# SMTN Calponin-homology (CH) domain-containing protein, Gallus gallus

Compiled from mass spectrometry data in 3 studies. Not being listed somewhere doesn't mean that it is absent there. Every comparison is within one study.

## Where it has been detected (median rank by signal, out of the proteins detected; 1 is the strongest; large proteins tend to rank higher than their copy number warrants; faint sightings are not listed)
- bursa of Fabricius (Gallus gallus with Reticuloendotheliosis virus): #480 of 5600 (1 study)
- embryonic fibroblasts: #740 of 2300 (1 study)

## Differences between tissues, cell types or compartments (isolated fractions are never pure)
- Gallus gallus embryo cells | migrasomes (trypsin) vs cell body | 1.8x lower (n=2)